Caenorhabditis elegans sut-1 SUppressor of Tau pathology

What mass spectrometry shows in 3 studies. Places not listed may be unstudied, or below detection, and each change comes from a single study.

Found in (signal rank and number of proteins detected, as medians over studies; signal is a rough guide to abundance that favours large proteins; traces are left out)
* whole organism	#2200 of 4500 (1 study)

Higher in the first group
* 1-day-old adult Caenorhabditis elegans wild-type worms; cisplatin (300 ug/ml, 6 h) vs untreated: 1.4x (n=4)

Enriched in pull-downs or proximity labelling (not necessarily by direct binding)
* anti-GFP pull-downs from RNase-treated embryo extracts of C. elegans expressing SUT-1::GFP; SUT-1::GFP pull-down vs control beads, RNase-treated extract: 22x (n=3)